Candida albicans Probable electron transfer flavoprotein subunit beta (orf19.6612)

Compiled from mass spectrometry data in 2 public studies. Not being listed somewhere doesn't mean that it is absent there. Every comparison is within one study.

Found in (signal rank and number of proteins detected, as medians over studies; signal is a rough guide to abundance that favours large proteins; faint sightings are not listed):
  cultured cells | #660 of 3300 (1 study)
  bone marrow-derived macrophages (Mus musculus with Candida albicans) | #2700 of 9300 (1 study)

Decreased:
  Candida albicans SC5314 cells; Spider medium vs YNB minimal medium: 1.7-fold (n=4)